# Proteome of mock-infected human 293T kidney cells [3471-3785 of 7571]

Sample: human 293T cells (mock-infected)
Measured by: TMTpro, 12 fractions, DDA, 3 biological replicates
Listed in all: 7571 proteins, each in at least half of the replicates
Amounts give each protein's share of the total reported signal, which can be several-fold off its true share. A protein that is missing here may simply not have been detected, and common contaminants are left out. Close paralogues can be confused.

| Symbol | Protein name | Amount (ppm) |
| --- | --- | --- |
| APP | Amyloid-beta precursor protein | 28 |
| MCM3AP | Germinal-center associated nuclear protein | 28 |
| FKBP1A | Peptidyl-prolyl cis-trans isomerase FKBP1A | 28 |
| WAC | WW domain-containing adapter protein with coiled-coil | 28 |
| THNSL1 | Threonine synthase-like 1 | 28 |
| EPN1 | Epsin-1 | 28 |
| RIOK1 | Serine/threonine-protein kinase RIO1 | 28 |
| NFKB1 | Nuclear factor NF-kappa-B p105 subunit | 28 |
| PRKCD | Protein kinase C delta type | 28 |
| GNE | Bifunctional UDP-N-acetylglucosamine 2-epimerase/N-acetylmannosamine kinase | 28 |
| MNAT1 | CDK-activating kinase assembly factor MAT1 | 28 |
| PANK4 | 4'-phosphopantetheine phosphatase | 28 |
| TMEM167A | Protein kish-A | 28 |
| EMC2 | ER membrane protein complex subunit 2 | 28 |
| MAP2K4 | Dual specificity mitogen-activated protein kinase kinase 4 | 28 |
| ZNF768 | Zinc finger protein 768 | 28 |
| DPH2 | 2-(3-amino-3-carboxypropyl)histidine synthase subunit 2 | 28 |
| MRPL30 | Large ribosomal subunit protein uL30m | 28 |
| KIF3B | Kinesin-like protein KIF3B | 28 |
| ARL5B | ADP-ribosylation factor-like protein 5B | 28 |
| IQGAP3 | Ras GTPase-activating-like protein IQGAP3 | 28 |
| RBM5 | RNA-binding protein 5 | 28 |
| EIF4ENIF1 | Eukaryotic translation initiation factor 4E transporter | 28 |
| USE1 | Vesicle transport protein USE1 | 28 |
| PPP1R9B | Neurabin-2 | 28 |
| YES1 | Tyrosine-protein kinase Yes | 27 |
| ELOVL1 | Very long chain fatty acid elongase 1 | 27 |
| PUDP | Pseudouridine-5'-phosphatase | 27 |
| TIMM29 | Mitochondrial import inner membrane translocase subunit Tim29 | 27 |
| PRKAA1 | 5'-AMP-activated protein kinase catalytic subunit alpha-1 | 27 |
| ABCB1 | ATP-dependent translocase ABCB1 | 27 |
| ATP6V0A2 | V-type proton ATPase 116 kDa subunit a 2 | 27 |
| TAF2 | Transcription initiation factor TFIID subunit 2 | 27 |
| NT5C | 5'(3')-deoxyribonucleotidase, cytosolic type | 27 |
| MTA3 | Metastasis-associated protein MTA3 | 27 |
| SCO2 | Protein SCO2 homolog, mitochondrial | 27 |
| DNAJC17 | DnaJ homolog subfamily C member 17 | 27 |
| COQ5 | 2-methoxy-6-polyprenyl-1,4-benzoquinol methylase, mitochondrial | 27 |
| MRPL24 | Large ribosomal subunit protein uL24m | 27 |
| SLC39A10 | Zinc transporter ZIP10 | 27 |
| MAP4K5 | Mitogen-activated protein kinase kinase kinase kinase 5 | 27 |
| UBE2R2 | Ubiquitin-conjugating enzyme E2 R2 | 27 |
| HAUS4 | HAUS augmin-like complex subunit 4 | 27 |
| XRCC4 | DNA repair protein XRCC4 | 27 |
| NME2P1 | Putative nucleoside diphosphate kinase | 27 |
| TMEM161A | Transmembrane protein 161A | 27 |
| MYO1E | Unconventional myosin-Ie | 27 |
| GLE1 | mRNA export factor GLE1 | 27 |
| PLCB3 | 1-phosphatidylinositol 4,5-bisphosphate phosphodiesterase beta-3 | 27 |
| KIF13B | Kinesin-like protein KIF13B | 27 |
| COG5 | Conserved oligomeric Golgi complex subunit 5 | 27 |
| EHBP1 | EH domain-binding protein 1 | 27 |
| DIAPH3 | Protein diaphanous homolog 3 | 27 |
| OTUD4 | OTU domain-containing protein 4 | 27 |
| DACH1 | Dachshund homolog 1 | 27 |
| MED24 | Mediator of RNA polymerase II transcription subunit 24 | 27 |
| SDC1 | Syndecan-1 | 27 |
| ASCC1 | Activating signal cointegrator 1 complex subunit 1 | 27 |
| NME3 | Nucleoside diphosphate kinase 3 | 27 |
| EPHX2 | Bifunctional epoxide hydrolase 2 | 27 |
| RAB24 | Ras-related protein Rab-24 | 27 |
| ABHD16A | Phosphatidylserine lipase ABHD16A | 27 |
| BAG3 | BAG family molecular chaperone regulator 3 | 27 |
| CHMP3 | Charged multivesicular body protein 3 | 27 |
| PARD6B | Partitioning defective 6 homolog beta | 27 |
| RAP1GDS1 | Rap1 GTPase-GDP dissociation stimulator 1 | 27 |
| PODXL | Podocalyxin | 27 |
| PPIP5K2 | Inositol hexakisphosphate and diphosphoinositol-pentakisphosphate kinase 2 | 27 |
| VKORC1 | Vitamin K epoxide reductase complex subunit 1 | 27 |
| PARP2 | Poly [ADP-ribose] polymerase 2 | 27 |
| POP7 | Ribonuclease P protein subunit p20 | 27 |
| AIF1L | Allograft inflammatory factor 1-like | 27 |
| AGPAT1 | 1-acyl-sn-glycerol-3-phosphate acyltransferase alpha | 27 |
| CTSV | Cathepsin L2 | 27 |
| RELA | Transcription factor p65 | 27 |
| TERF2 | Telomeric repeat-binding factor 2 | 26 |
| ITGA5 | Integrin alpha-5 | 26 |
| ZNHIT6 | Box C/D snoRNA protein 1 | 26 |
| EXD2 | Exonuclease 3'-5' domain-containing protein 2 | 26 |
| ANO10 | Anoctamin-10 | 26 |
| GTPBP6 | Putative GTP-binding protein 6 | 26 |
| PGGT1B | Geranylgeranyl transferase type-1 subunit beta | 26 |
| ARHGAP35 | Rho GTPase-activating protein 35 | 26 |
| TBC1D9B | TBC1 domain family member 9B | 26 |
| SFSWAP | Splicing factor, suppressor of white-apricot homolog | 26 |
| POLR3E | DNA-directed RNA polymerase III subunit RPC5 | 26 |
| MRPL43 | Large ribosomal subunit protein mL43 | 26 |
| COMMD3 | COMM domain-containing protein 3 | 26 |
| ISOC2 | Isochorismatase domain-containing protein 2 | 26 |
| YIPF4 | Protein YIPF4 | 26 |
| BORCS6 | BLOC-1-related complex subunit 6 | 26 |
| ATG4B | Cysteine protease ATG4B | 26 |
| CHDH | Choline dehydrogenase, mitochondrial | 26 |
| SLC33A1 | Acetyl-coenzyme A transporter 1 | 26 |
| GPATCH11 | G patch domain-containing protein 11 | 26 |
| SRSF10 | Serine/arginine-rich splicing factor 10 | 26 |
| HECTD3 | E3 ubiquitin-protein ligase HECTD3 | 26 |
| SUN2 | SUN domain-containing protein 2 | 26 |
| SNIP1 | Smad nuclear-interacting protein 1 | 26 |
| VPS53 | Vacuolar protein sorting-associated protein 53 homolog | 26 |
| IFT27 | Intraflagellar transport protein 27 homolog | 26 |
| PPM1B | Protein phosphatase 1B | 26 |
| TBC1D10B | TBC1 domain family member 10B | 26 |
| NOMO2 | BOS complex subunit NOMO2 | 26 |
| AGFG2 | Arf-GAP domain and FG repeat-containing protein 2 | 26 |
| SH3GLB2 | Endophilin-B2 | 26 |
| NUF2 | Kinetochore protein Nuf2 | 26 |
| PI4KB | Phosphatidylinositol 4-kinase beta | 26 |
| MOSPD2 | Motile sperm domain-containing protein 2 | 26 |
| ATP5MK | ATP synthase F(0) complex subunit k, mitochondrial | 26 |
| APOL2 | Apolipoprotein L2 | 26 |
| THG1L | Probable tRNA(His) guanylyltransferase | 26 |
| INTS7 | Integrator complex subunit 7 | 26 |
| KAT6A | Histone acetyltransferase KAT6A | 26 |
| MAP2K7 | Dual specificity mitogen-activated protein kinase kinase 7 | 26 |
| NUDT1 | Oxidized purine nucleoside triphosphate hydrolase | 26 |
| OSBPL9 | Oxysterol-binding protein-related protein 9 | 26 |
| ZHX2 | Zinc fingers and homeoboxes protein 2 | 26 |
| ARPIN | Arpin | 26 |
| KNSTRN | Small kinetochore-associated protein | 26 |
| AGO2 | Protein argonaute-2 | 26 |
| ZWINT | Outer kinetochore KNL1 complex subunit ZWINT | 26 |
| SLC39A7 | Zinc transporter SLC39A7 | 26 |
| ZFPL1 | Zinc finger protein-like 1 | 26 |
| RANBP9 | Ran-binding protein 9 | 26 |
| NUMB | Protein numb homolog | 25 |
| MTUS1 | Microtubule-associated tumor suppressor 1 | 25 |
| TARBP2 | RISC-loading complex subunit TARBP2 | 25 |
| VRK2 | Serine/threonine-protein kinase VRK2 | 25 |
| DAGLB | Diacylglycerol lipase-beta | 25 |
| RRAS2 | Ras-related protein R-Ras2 | 25 |
| ZNF629 | Zinc finger protein 629 | 25 |
| GYS1 | Glycogen [starch] synthase, muscle | 25 |
| STXBP4 | Syntaxin-binding protein 4 | 25 |
| WDR4 | tRNA (guanine-N(7)-)-methyltransferase non-catalytic subunit WDR4 | 25 |
| GTF2A2 | Transcription initiation factor IIA subunit 2 | 25 |
| BRAT1 | Integrator complex assembly factor BRAT1 | 25 |
| CYP27A1 | Sterol 26-hydroxylase, mitochondrial | 25 |
| FOXK1 | Forkhead box protein K1 | 25 |
| TNPO2 | Transportin-2 | 25 |
| PSMG2 | Proteasome assembly chaperone 2 | 25 |
| MPP7 | MAGUK p55 subfamily member 7 | 25 |
| VTI1A | Vesicle transport through interaction with t-SNAREs homolog 1A | 25 |
| LSM3 | U6 snRNA-associated Sm-like protein LSm3 | 25 |
| MYOF | Myoferlin | 25 |
| SMG8 | Nonsense-mediated mRNA decay factor SMG8 | 25 |
| GNG5 | Guanine nucleotide-binding protein G(I)/G(S)/G(O) subunit gamma-5 | 25 |
| IFT25 | Intraflagellar transport protein 25 homolog | 25 |
| COG8 | Conserved oligomeric Golgi complex subunit 8 | 25 |
| MGAT2 | Alpha-1,6-mannosyl-glycoprotein 2-beta-N-acetylglucosaminyltransferase | 25 |
| DYNC2H1 | Cytoplasmic dynein 2 heavy chain 1 | 25 |
| GRIPAP1 | GRIP1-associated protein 1 | 25 |
| LAMTOR4 | Ragulator complex protein LAMTOR4 | 25 |
| STEEP1 | STING ER exit protein | 25 |
| TRMT61A | tRNA (adenine(58)-N(1))-methyltransferase catalytic subunit TRMT61A | 25 |
| NEK9 | Serine/threonine-protein kinase Nek9 | 25 |
| HIC2 | Hypermethylated in cancer 2 protein | 25 |
| SLC35F6 | Solute carrier family 35 member F6 | 25 |
| TOR1B | Torsin-1B | 25 |
| SCFD2 | Sec1 family domain-containing protein 2 | 25 |
| NAGLU | Alpha-N-acetylglucosaminidase | 25 |
| STK4 | Serine/threonine-protein kinase 4 | 25 |
| DBR1 | Lariat debranching enzyme | 25 |
| TSPAN3 | Tetraspanin-3 | 25 |
| AAR2 | Protein AAR2 homolog | 25 |
| SRP19 | Signal recognition particle 19 kDa protein | 25 |
| SNF8 | Vacuolar-sorting protein SNF8 | 25 |
| SLC25A19 | Mitochondrial thiamine pyrophosphate carrier | 25 |
| STRIP1 | Striatin-interacting protein 1 | 25 |
| GSTA1 | Glutathione S-transferase A1 | 25 |
| CTSL | Procathepsin L | 25 |
| NDUFAF7 | Protein arginine methyltransferase NDUFAF7, mitochondrial | 25 |
| VPS4A | Vacuolar protein sorting-associated protein 4A | 25 |
| ITPR2 | Inositol 1,4,5-trisphosphate-gated calcium channel ITPR2 | 25 |
| GPRC5C | G-protein coupled receptor family C group 5 member C | 24 |
| MCAM | Cell surface glycoprotein MUC18 | 24 |
| MYO9B | Unconventional myosin-IXb | 24 |
| IQSEC1 | IQ motif and SEC7 domain-containing protein 1 | 24 |
| MBOAT7 | Membrane-bound acylglycerophosphatidylinositol O-acyltransferase MBOAT7 | 24 |
| UQCC1 | Ubiquinol-cytochrome c reductase complex assembly factor 1 | 24 |
| TUBB3 | Tubulin beta-3 chain | 24 |
| ZWILCH | Protein zwilch homolog | 24 |
| NUDT16 | U8 snoRNA-decapping enzyme | 24 |
| CNOT9 | CCR4-NOT transcription complex subunit 9 | 24 |
| CHRAC1 | Chromatin accessibility complex protein 1 | 24 |
| NCKIPSD | NCK-interacting protein with SH3 domain | 24 |
| OXCT1 | Succinyl-CoA:3-ketoacid coenzyme A transferase 1, mitochondrial | 24 |
| TDP2 | Tyrosyl-DNA phosphodiesterase 2 | 24 |
| CNOT4 | CCR4-NOT transcription complex subunit 4 | 24 |
| TAOK1 | Serine/threonine-protein kinase TAO1 | 24 |
| DIS3L2 | DIS3-like exonuclease 2 | 24 |
| EXOG | Nuclease EXOG, mitochondrial | 24 |
| BCAP29 | B-cell receptor-associated protein 29 | 24 |
| GRK6 | G protein-coupled receptor kinase 6 | 24 |
| PALS1 | Protein PALS1 | 24 |
| HNF4A | Hepatocyte nuclear factor 4-alpha | 24 |
| LGALS1 | Galectin-1 | 24 |
| ZNF644 | Zinc finger protein 644 | 24 |
| NOA1 | Nitric oxide-associated protein 1 | 24 |
| HSD17B8 | (3R)-3-hydroxyacyl-CoA dehydrogenase | 24 |
| EZH2 | Histone-lysine N-methyltransferase EZH2 | 24 |
| NAA40 | N-alpha-acetyltransferase 40 | 24 |
| GNAQ | Guanine nucleotide-binding protein G(q) subunit alpha | 24 |
| ACTR10 | Actin-related protein 10 | 24 |
| ABCC1 | Multidrug resistance-associated protein 1 | 24 |
| ELP4 | Elongator complex protein 4 | 24 |
| HSD17B2 | 17-beta-hydroxysteroid dehydrogenase type 2 | 24 |
| CDH1 | Cadherin-1 | 24 |
| RBM4 | RNA-binding protein 4 | 24 |
| PRUNE1 | Exopolyphosphatase PRUNE1 | 24 |
| TMEM205 | Transmembrane protein 205 | 24 |
| UFSP2 | Ufm1-specific protease 2 | 24 |
| CNPY4 | Protein canopy homolog 4 | 24 |
| DVL2 | Segment polarity protein dishevelled homolog DVL-2 | 24 |
| WASHC4 | WASH complex subunit 4 | 24 |
| LGMN | Legumain | 24 |
| ATPAF2 | ATP synthase mitochondrial F1 complex assembly factor 2 | 24 |
| INTS5 | Integrator complex subunit 5 | 24 |
| CCS | Copper chaperone for superoxide dismutase | 24 |
| CCNA2 | Cyclin-A2 | 24 |
| FADS1 | Acyl-CoA (8-3)-desaturase | 24 |
| ADPRS | ADP-ribosylhydrolase ARH3 | 24 |
| LYZ | Lysozyme C | 24 |
| SLAIN2 | SLAIN motif-containing protein 2 | 24 |
| THUMPD3 | tRNA (guanine(6)-N(2))-methyltransferase THUMP3 | 24 |
| APC | Adenomatous polyposis coli protein | 24 |
| ROMO1 | Reactive oxygen species modulator 1 | 24 |
| PIGU | GPI-anchor transamidase component PIGU | 24 |
| NID1 | Nidogen-1 | 24 |
| NUBP2 | Cytosolic Fe-S cluster assembly factor NUBP2 | 24 |
| STXBP2 | Syntaxin-binding protein 2 | 24 |
| RNF25 | E3 ubiquitin-protein ligase RNF25 | 24 |
| MYO5A | Unconventional myosin-Va | 24 |
| RSBN1L | Lysine-specific demethylase RSBN1L | 24 |
| MTERF4 | Transcription termination factor 4, mitochondrial | 24 |
| CCZ1B | Vacuolar fusion protein CCZ1 homolog B | 24 |
| CDK13 | Cyclin-dependent kinase 13 | 24 |
| ATG7 | Ubiquitin-like modifier-activating enzyme ATG7 | 23 |
| S100A11 | Protein S100-A11 | 23 |
| HOOK3 | Protein Hook homolog 3 | 23 |
| KIF1A | Kinesin-like protein KIF1A | 23 |
| STRN4 | Striatin-4 | 23 |
| SLC35B2 | Adenosine 3'-phospho 5'-phosphosulfate transporter 1 | 23 |
| TSC22D3 | TSC22 domain family protein 3 | 23 |
| NDUFA5 | NADH dehydrogenase [ubiquinone] 1 alpha subcomplex subunit 5 | 23 |
| INTS2 | Integrator complex subunit 2 | 23 |
| DYNLT1 | Dynein light chain Tctex-type 1 | 23 |
| KCTD15 | BTB/POZ domain-containing protein KCTD15 | 23 |
| OBI1 | ORC ubiquitin ligase 1 | 23 |
| C2CD5 | C2 domain-containing protein 5 | 23 |
| RBM38 | RNA-binding protein 38 | 23 |
| TOP3A | DNA topoisomerase 3-alpha | 23 |
| SEPTIN6 | Septin-6 | 23 |
| LNPEP | Leucyl-cystinyl aminopeptidase | 23 |
| CEP131 | Centrosomal protein of 131 kDa | 23 |
| SSR3 | Translocon-associated protein subunit gamma | 23 |
| PDXP | Chronophin | 23 |
| TTC27 | Tetratricopeptide repeat protein 27 | 23 |
| RMDN1 | Regulator of microtubule dynamics protein 1 | 23 |
| SHOC2 | Leucine-rich repeat protein SHOC-2 | 23 |
| MFN1 | Mitofusin-1 | 23 |
| MALSU1 | Mitochondrial assembly of ribosomal large subunit protein 1 | 23 |
| CCDC97 | Coiled-coil domain-containing protein 97 | 23 |
| PTTG1IP | Pituitary tumor-transforming gene 1 protein-interacting protein | 23 |
| IRF2BPL | Probable E3 ubiquitin-protein ligase IRF2BPL | 23 |
| USP8 | Ubiquitin carboxyl-terminal hydrolase 8 | 23 |
| ZFC3H1 | Zinc finger C3H1 domain-containing protein | 23 |
| C2orf49 | Ashwin | 23 |
| PPP4R1 | Serine/threonine-protein phosphatase 4 regulatory subunit 1 | 23 |
| CCDC88A | Girdin | 23 |
| POFUT2 | GDP-fucose protein O-fucosyltransferase 2 | 23 |
| PTDSS1 | Phosphatidylserine synthase 1 | 23 |
| MAU2 | MAU2 chromatid cohesion factor homolog | 23 |
| NRBP1 | Nuclear receptor-binding protein | 23 |
| FCF1 | rRNA-processing protein FCF1 homolog | 23 |
| ARMC8 | Armadillo repeat-containing protein 8 | 23 |
| GALM | Galactose mutarotase | 23 |
| NHERF2 | Na(+)/H(+) exchange regulatory cofactor NHE-RF2 | 23 |
| CCDC8 | Coiled-coil domain-containing protein 8 | 23 |
| GSTZ1 | Maleylacetoacetate isomerase | 23 |
| SDR39U1 | Epimerase family protein SDR39U1 | 23 |
| ASGR1 | Asialoglycoprotein receptor 1 | 23 |
| ADO | 2-aminoethanethiol dioxygenase | 23 |
| LYRM7 | Complex III assembly factor LYRM7 | 23 |
| TIGAR | Fructose-2,6-bisphosphatase TIGAR | 23 |
| RFT1 | Man(5)GlcNAc(2)-PP-dolichol translocation protein RFT1 | 23 |
| DPYSL4 | Dihydropyrimidinase-related protein 4 | 23 |
| GRPEL2 | GrpE protein homolog 2, mitochondrial | 23 |
| ADGRL2 | Adhesion G protein-coupled receptor L2 | 23 |
| MDK | Midkine | 23 |
| ETHE1 | Persulfide dioxygenase ETHE1, mitochondrial | 23 |
| TUBGCP3 | Gamma-tubulin complex component 3 | 23 |
| MCM10 | Protein MCM10 homolog | 23 |
| RRAGA | Ras-related GTP-binding protein A | 23 |
| STX3 | Syntaxin-3 | 23 |
| POP4 | Ribonuclease P protein subunit p29 | 23 |
| FSD1 | Fibronectin type III and SPRY domain-containing protein 1 | 23 |
| HSPA1L | Heat shock 70 kDa protein 1-like | 23 |
| DMD | Dystrophin | 23 |
| CALCOCO2 | Calcium-binding and coiled-coil domain-containing protein 2 | 23 |
| BMI1 | Polycomb complex protein BMI-1 | 23 |
| GPX4 | Phospholipid hydroperoxide glutathione peroxidase GPX4 | 22 |
| GCC1 | GRIP and coiled-coil domain-containing protein 1 | 22 |
| JAK1 | Tyrosine-protein kinase JAK1 | 22 |
| BAX | Apoptosis regulator BAX | 22 |
| AGTRAP | Type-1 angiotensin II receptor-associated protein | 22 |
| MRPS24 | Small ribosomal subunit protein uS3m | 22 |
| HEATR5B | HEAT repeat-containing protein 5B | 22 |
| ARSB | Arylsulfatase B | 22 |
| VANGL1 | Vang-like protein 1 | 22 |
| EPB41L5 | Band 4.1-like protein 5 | 22 |
| SMYD5 | Protein-lysine N-trimethyltransferase SMYD5 | 22 |
| UBR1 | E3 ubiquitin-protein ligase UBR1 | 22 |
| CHCHD1 | Small ribosomal subunit protein mS37 | 22 |
| SNX4 | Sorting nexin-4 | 22 |